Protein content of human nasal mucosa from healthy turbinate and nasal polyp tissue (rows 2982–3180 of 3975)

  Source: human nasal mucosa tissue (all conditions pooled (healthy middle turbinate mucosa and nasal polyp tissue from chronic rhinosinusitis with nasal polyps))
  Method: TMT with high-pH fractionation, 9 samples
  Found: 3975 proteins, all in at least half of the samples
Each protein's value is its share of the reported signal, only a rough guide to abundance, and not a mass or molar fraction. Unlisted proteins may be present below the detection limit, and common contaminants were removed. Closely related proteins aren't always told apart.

  COPS6, COP9 signalosome complex subunit 6 [Q7L5N1]: 58 ppm
  WDFY1, WD repeat and FYVE domain-containing protein 1 [Q8IWB7]: 58 ppm
  FAM162A, Protein FAM162A [Q96A26]: 58 ppm
  PGLYRP2, N-acetylmuramoyl-L-alanine amidase [Q96PD5]: 58 ppm
  CD109, CD109 antigen [Q6YHK3]: 58 ppm
  MRPL39, Large ribosomal subunit protein mL39 [Q9NYK5]: 58 ppm
  NUDT2, Bis(5'-nucleosyl)-tetraphosphatase [asymmetrical] [P50583]: 58 ppm
  APPL1, DCC-interacting protein 13-alpha [Q9UKG1]: 58 ppm
  CC2D1B, Coiled-coil and C2 domain-containing protein 1B [Q5T0F9]: 58 ppm
  AP1S1, AP-1 complex subunit sigma-1A [P61966]: 58 ppm
  SH3BGRL3, SH3 domain-binding glutamic acid-rich-like protein 3 [Q9H299]: 58 ppm
  RFC2, Replication factor C subunit 2 [P35250]: 58 ppm
  MAP7, Ensconsin [Q14244]: 57 ppm
  UBAP2L, Ubiquitin-associated protein 2-like [Q14157]: 57 ppm
  FKBP10, Peptidyl-prolyl cis-trans isomerase FKBP10 [Q96AY3]: 57 ppm
  MCEE, Methylmalonyl-CoA epimerase, mitochondrial [Q96PE7]: 57 ppm
  STK38L, Serine/threonine-protein kinase 38-like [Q9Y2H1]: 57 ppm
  GALNT16, Polypeptide N-acetylgalactosaminyltransferase 16 [Q8N428]: 57 ppm
  PANK1, Pantothenate kinase 1 [Q8TE04]: 57 ppm
  RAB23, Ras-related protein Rab-23 [Q9ULC3]: 57 ppm
  RAB13, Ras-related protein Rab-13 [P51153]: 57 ppm
  EXOSC6, Exosome complex component MTR3 [Q5RKV6]: 57 ppm
  RUFY2, RUN and FYVE domain-containing protein 2 [Q8WXA3]: 57 ppm
  COPS3, COP9 signalosome complex subunit 3 [Q9UNS2]: 57 ppm
  CXCL17, C-X-C motif chemokine 17 [Q6UXB2]: 57 ppm
  PKN1, Serine/threonine-protein kinase N1 [Q16512]: 57 ppm
  MPP1, 55 kDa erythrocyte membrane protein [Q00013]: 57 ppm
  SUPT6H, Transcription elongation factor SPT6 [Q7KZ85]: 57 ppm
  RHOG, Rho-related GTP-binding protein RhoG [P84095]: 57 ppm
  CD5L, CD5 antigen-like [O43866]: 57 ppm
  CPSF2, Cleavage and polyadenylation specificity factor subunit 2 [Q9P2I0]: 57 ppm
  MORC3, MORC family CW-type zinc finger protein 3 [Q14149]: 57 ppm
  ZNF638, Zinc finger protein 638 [Q14966]: 57 ppm
  NMT1, Glycylpeptide N-tetradecanoyltransferase 1 [P30419]: 57 ppm
  RICTOR, Rapamycin-insensitive companion of mTOR [Q6R327]: 57 ppm
  SLIRP, SRA stem-loop-interacting RNA-binding protein, mitochondrial [Q9GZT3]: 57 ppm
  LPCAT1, Lysophosphatidylcholine acyltransferase 1 [Q8NF37]: 57 ppm
  CYGB, Cytoglobin [Q8WWM9]: 56 ppm
  RCN2, Reticulocalbin-2 [Q14257]: 56 ppm
  CISD1, CDGSH iron-sulfur domain-containing protein 1 [Q9NZ45]: 56 ppm
  GGPS1, Geranylgeranyl pyrophosphate synthase [O95749]: 56 ppm
  NME3, Nucleoside diphosphate kinase 3 [Q13232]: 56 ppm
  CIC, Protein capicua homolog [Q96RK0]: 56 ppm
  TWF2, Twinfilin-2 [Q6IBS0]: 56 ppm
  ADGRL2, Adhesion G protein-coupled receptor L2 [O95490]: 56 ppm
  SEC23B, Protein transport protein Sec23B [Q15437]: 56 ppm
  DNM1, Dynamin-1 [Q05193]: 56 ppm
  PPP6C, Serine/threonine-protein phosphatase 6 catalytic subunit [O00743]: 56 ppm
  DRG1, Developmentally-regulated GTP-binding protein 1 [Q9Y295]: 56 ppm
  SEC24B, Protein transport protein Sec24B [O95487]: 56 ppm
  SF3B6, Splicing factor 3B subunit 6 [Q9Y3B4]: 56 ppm
  ASCC1, Activating signal cointegrator 1 complex subunit 1 [Q8N9N2]: 56 ppm
  ABAT, 4-aminobutyrate aminotransferase, mitochondrial [P80404]: 56 ppm
  MCU, Calcium uniporter protein, mitochondrial [Q8NE86]: 56 ppm
  RAC1, Ras-related C3 botulinum toxin substrate 1 [P63000]: 56 ppm
  NDUFB10, NADH dehydrogenase [ubiquinone] 1 beta subcomplex subunit 10 [O96000]: 56 ppm
  PSMB10, Proteasome subunit beta type-10 [P40306]: 56 ppm
  NUDT9, ADP-ribose pyrophosphatase, mitochondrial [Q9BW91]: 56 ppm
  ACSS1, Acetyl-coenzyme A synthetase 2-like, mitochondrial [Q9NUB1]: 56 ppm
  ANO1, Anoctamin-1 [Q5XXA6]: 56 ppm
  SLC12A9, Solute carrier family 12 member 9 [Q9BXP2]: 56 ppm
  MROH1, Maestro heat-like repeat-containing protein family member 1 [Q8NDA8]: 56 ppm
  SYVN1, E3 ubiquitin-protein ligase synoviolin [Q86TM6]: 56 ppm
  MT-ND5, NADH-ubiquinone oxidoreductase chain 5 [P03915]: 56 ppm
  HPR, Haptoglobin-related protein [P00739]: 56 ppm
  YY1, Transcriptional repressor protein YY1 [P25490]: 55 ppm
  NOL11, Nucleolar protein 11 [Q9H8H0]: 55 ppm
  LPXN, Leupaxin [O60711]: 55 ppm
  ABCB1, ATP-dependent translocase ABCB1 [P08183]: 55 ppm
  PTCD3, Small ribosomal subunit protein mS39 [Q96EY7]: 55 ppm
  TRADD, Tumor necrosis factor receptor type 1-associated DEATH domain protein [Q15628]: 55 ppm
  ATAD1, Outer mitochondrial transmembrane helix translocase [Q8NBU5]: 55 ppm
  GGH, Gamma-glutamyl hydrolase [Q92820]: 55 ppm
  BAG4, BAG family molecular chaperone regulator 4 [O95429]: 55 ppm
  FETUB, Fetuin-B [Q9UGM5]: 55 ppm
  SEC24A, Protein transport protein Sec24A [O95486]: 55 ppm
  RTF1, RNA polymerase-associated protein RTF1 homolog [Q92541]: 55 ppm
  RAB5A, Ras-related protein Rab-5A [P20339]: 55 ppm
  TMEM119, Transmembrane protein 119 [Q4V9L6]: 55 ppm
  PLEKHA5, Pleckstrin homology domain-containing family A member 5 [Q9HAU0]: 55 ppm
  SMARCC1, SWI/SNF complex subunit SMARCC1 [Q92922]: 54 ppm
  DNAJB2, DnaJ homolog subfamily B member 2 [P25686]: 54 ppm
  NDUFS8, NADH dehydrogenase [ubiquinone] iron-sulfur protein 8, mitochondrial [O00217]: 54 ppm
  PMVK, Phosphomevalonate kinase [Q15126]: 54 ppm
  MCM2, DNA replication licensing factor MCM2 [P49736]: 54 ppm
  RAB4B, Ras-related protein Rab-4B [P61018]: 54 ppm
  MAN1B1, Endoplasmic reticulum mannosyl-oligosaccharide 1,2-alpha-mannosidase [Q9UKM7]: 54 ppm
  GATD1, Glutamine amidotransferase-like class 1 domain-containing protein 1 [Q8NB37]: 54 ppm
  PDPK1, 3-phosphoinositide-dependent protein kinase 1 [O15530]: 54 ppm
  CADPS2, Calcium-dependent secretion activator 2 [Q86UW7]: 54 ppm
  WASHC2C, WASH complex subunit 2C [Q9Y4E1]: 54 ppm
  POLDIP2, Polymerase delta-interacting protein 2 [Q9Y2S7]: 54 ppm
  MGAT2, Alpha-1,6-mannosyl-glycoprotein 2-beta-N-acetylglucosaminyltransferase [Q10469]: 54 ppm
  CIB1, Calcium and integrin-binding protein 1 [Q99828]: 54 ppm
  LGALS8, Galectin-8 [O00214]: 54 ppm
  MMP8, Neutrophil collagenase [P22894]: 54 ppm
  CLYBL, Citramalyl-CoA lyase, mitochondrial [Q8N0X4]: 54 ppm
  MRPL9, Large ribosomal subunit protein bL9m [Q9BYD2]: 54 ppm
  TMC4, Voltage-gated chloride channel TMC4 [Q7Z404]: 53 ppm
  ACSS3, Acyl-CoA synthetase short-chain family member 3, mitochondrial [Q9H6R3]: 53 ppm
  NNMT, Nicotinamide N-methyltransferase [P40261]: 53 ppm
  DCUN1D5, DCN1-like protein 5 [Q9BTE7]: 53 ppm
  TMEM97, Sigma intracellular receptor 2 [Q5BJF2]: 53 ppm
  GGCX, Vitamin K-dependent gamma-carboxylase [P38435]: 53 ppm
  TGFB1, Transforming growth factor beta-1 proprotein [P01137]: 53 ppm
  PTGES, Prostaglandin E synthase [O14684]: 53 ppm
  GMIP, GEM-interacting protein [Q9P107]: 53 ppm
  IGKV3D-15, Immunoglobulin kappa variable 3D-15 [A0A087WSY6]: 53 ppm
  PSMD10, 26S proteasome non-ATPase regulatory subunit 10 [O75832]: 53 ppm
  ANKMY2, Ankyrin repeat and MYND domain-containing protein 2 [Q8IV38]: 53 ppm
  IGSF8, Immunoglobulin superfamily member 8 [Q969P0]: 53 ppm
  IRF2BP1, Interferon regulatory factor 2-binding protein 1 [Q8IU81]: 53 ppm
  SEPTIN5, Septin-5 [Q99719]: 53 ppm
  MCF2L, Guanine nucleotide exchange factor DBS [O15068]: 53 ppm
  PSMA2, Proteasome subunit alpha type-2 [P25787]: 53 ppm
  COX7A2L, Cytochrome c oxidase subunit 7A2-like, mitochondrial [O14548]: 53 ppm
  RPS6KA1, Ribosomal protein S6 kinase alpha-1 [Q15418]: 53 ppm
  AKAP8L, A-kinase anchor protein 8-like [Q9ULX6]: 53 ppm
  ISG15, Ubiquitin-like protein ISG15 [P05161]: 53 ppm
  RNF31, E3 ubiquitin-protein ligase RNF31 [Q96EP0]: 52 ppm
  PCBP2, Poly(rC)-binding protein 2 [Q15366]: 52 ppm
  AP1M2, AP-1 complex subunit mu-2 [Q9Y6Q5]: 52 ppm
  EVPL, Envoplakin [Q92817]: 52 ppm
  CKMT1A, Creatine kinase U-type, mitochondrial [P12532]: 52 ppm
  VTA1, Vacuolar protein sorting-associated protein VTA1 homolog [Q9NP79]: 52 ppm
  RPS6KA4, Ribosomal protein S6 kinase alpha-4 [O75676]: 52 ppm
  UBR1, E3 ubiquitin-protein ligase UBR1 [Q8IWV7]: 52 ppm
  FIP1L1, Pre-mRNA 3'-end-processing factor FIP1 [Q6UN15]: 52 ppm
  EVI2B, Protein EVI2B [P34910]: 52 ppm
  PLOD1, Procollagen-lysine,2-oxoglutarate 5-dioxygenase 1 [Q02809]: 52 ppm
  CHKB, Choline/ethanolamine kinase [Q9Y259]: 52 ppm
  IL33, Interleukin-33 [O95760]: 52 ppm
  METTL14, N(6)-adenosine-methyltransferase non-catalytic subunit METTL14 [Q9HCE5]: 52 ppm
  CHMP5, Charged multivesicular body protein 5 [Q9NZZ3]: 52 ppm
  AKAP9, A-kinase anchor protein 9 [Q99996]: 52 ppm
  SYNJ1, Synaptojanin-1 [O43426]: 52 ppm
  POLR1C, DNA-directed RNA polymerases I and III subunit RPAC1 [O15160]: 52 ppm
  IAH1, Isoamyl acetate-hydrolyzing esterase 1 homolog [Q2TAA2]: 52 ppm
  MRPL12, Large ribosomal subunit protein bL12m [P52815]: 52 ppm
  ARMCX3, Armadillo repeat-containing X-linked protein 3 [Q9UH62]: 51 ppm
  HDAC2, Histone deacetylase 2 [Q92769]: 51 ppm
  CLIC6, Chloride intracellular channel protein 6 [Q96NY7]: 51 ppm
  RECK, Reversion-inducing cysteine-rich protein with Kazal motifs [O95980]: 51 ppm
  CPN2, Carboxypeptidase N subunit 2 [P22792]: 51 ppm
  PRNP, Major prion protein [P04156]: 51 ppm
  RNF214, RING finger protein 214 [Q8ND24]: 51 ppm
  ARMCX2, Armadillo repeat-containing X-linked protein 2 [Q7L311]: 51 ppm
  MRPS23, Small ribosomal subunit protein mS23 [Q9Y3D9]: 51 ppm
  FCGRT, IgG receptor FcRn large subunit p51 [P55899]: 51 ppm
  OSBPL1A, Oxysterol-binding protein-related protein 1 [Q9BXW6]: 50 ppm
  CYC1, Cytochrome c1, heme protein, mitochondrial [P08574]: 50 ppm
  PIGU, GPI-anchor transamidase component PIGU [Q9H490]: 50 ppm
  TMLHE, Trimethyllysine dioxygenase, mitochondrial [Q9NVH6]: 50 ppm
  UROD, Uroporphyrinogen decarboxylase [P06132]: 50 ppm
  ADA, Adenosine deaminase [P00813]: 50 ppm
  INTS4, Integrator complex subunit 4 [Q96HW7]: 50 ppm
  GGA1, ADP-ribosylation factor-binding protein GGA1 [Q9UJY5]: 50 ppm
  PTP4A2, Protein tyrosine phosphatase type IVA 2 [Q12974]: 50 ppm
  EIF2B2, Translation initiation factor eIF2B subunit beta [P49770]: 50 ppm
  PLEKHS1, Pleckstrin homology domain-containing family S member 1 [Q5SXH7]: 50 ppm
  NCBP1, Nuclear cap-binding protein subunit 1 [Q09161]: 50 ppm
  SLC35B2, Adenosine 3'-phospho 5'-phosphosulfate transporter 1 [Q8TB61]: 50 ppm
  GMFB, Glia maturation factor beta [P60983]: 50 ppm
  MSI2, RNA-binding protein Musashi homolog 2 [Q96DH6]: 50 ppm
  NMNAT3, Nicotinamide/nicotinic acid mononucleotide adenylyltransferase 3 [Q96T66]: 50 ppm
  DRG2, Developmentally-regulated GTP-binding protein 2 [P55039]: 50 ppm
  ENOSF1, Mitochondrial enolase superfamily member 1 [Q7L5Y1]: 50 ppm
  BCAR1, Breast cancer anti-estrogen resistance protein 1 [P56945]: 50 ppm
  SLC2A1, Solute carrier family 2, facilitated glucose transporter member 1 [P11166]: 50 ppm
  NDUFAB1, Acyl carrier protein, mitochondrial [O14561]: 50 ppm
  GOLGA4, Golgin subfamily A member 4 [Q13439]: 50 ppm
  LARS2, Leucine--tRNA ligase, mitochondrial [Q15031]: 50 ppm
  KDELR3, ER lumen protein-retaining receptor 3 [O43731]: 49 ppm
  MYO5B, Unconventional myosin-Vb [Q9ULV0]: 49 ppm
  RABGGTB, Geranylgeranyl transferase type-2 subunit beta [P53611]: 49 ppm
  CTDSPL2, CTD small phosphatase-like protein 2 [Q05D32]: 49 ppm
  SPARC, SPARC [P09486]: 49 ppm
  KPNA1, Importin subunit alpha-5 [P52294]: 49 ppm
  TUBB3, Tubulin beta-3 chain [Q13509]: 49 ppm
  WARS2, Tryptophan--tRNA ligase, mitochondrial [Q9UGM6]: 49 ppm
  PPIL1, Peptidyl-prolyl cis-trans isomerase-like 1 [Q9Y3C6]: 49 ppm
  HK3, Hexokinase-3 [P52790]: 49 ppm
  SLC30A7, Zinc transporter 7 [Q8NEW0]: 49 ppm
  PPT1, Palmitoyl-protein thioesterase 1 [P50897]: 49 ppm
  CLEC3B, Tetranectin [P05452]: 49 ppm
  SELENOP, Selenoprotein P [P49908]: 48 ppm
  SPATS2L, SPATS2-like protein [Q9NUQ6]: 48 ppm
  TRIM56, E3 ubiquitin-protein ligase TRIM56 [Q9BRZ2]: 48 ppm
  ATP9A, Probable phospholipid-transporting ATPase IIA [O75110]: 48 ppm
  TMEM205, Transmembrane protein 205 [Q6UW68]: 48 ppm
  MAP2K6, Dual specificity mitogen-activated protein kinase kinase 6 [P52564]: 48 ppm
  FYCO1, FYVE and coiled-coil domain-containing protein 1 [Q9BQS8]: 48 ppm
  HLA-DQB1, HLA class II histocompatibility antigen, DQ beta 1 chain [P01920]: 48 ppm
  AKT2, RAC-beta serine/threonine-protein kinase [P31751]: 48 ppm
  TMEM263, Transmembrane protein 263 [Q8WUH6]: 48 ppm
  MRRF, Ribosome-recycling factor, mitochondrial [Q96E11]: 48 ppm
  PCBP3, Poly(rC)-binding protein 3 [P57721]: 48 ppm
  SAP130, Histone deacetylase complex subunit SAP130 [Q9H0E3]: 48 ppm
  FSTL1, Follistatin-related protein 1 [Q12841]: 48 ppm